== Drosophila melanogaster Dmel\CG15514 – Uncharacterized protein, isoform B [A0A0B4KHE1] ==

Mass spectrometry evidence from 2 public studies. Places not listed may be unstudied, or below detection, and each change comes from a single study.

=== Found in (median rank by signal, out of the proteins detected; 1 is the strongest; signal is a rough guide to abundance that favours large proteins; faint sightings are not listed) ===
• prepupa — no. 2800 of 6900 (1 study)
• larva — no. 2600 of 5000 (1 study)

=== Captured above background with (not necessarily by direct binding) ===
• hangover-GFP anti-GFP IP vs untagged control anti-GFP IP — nuclear extracts of Drosophila S2 cells — quantified only in hangover-GFP IP (n=3)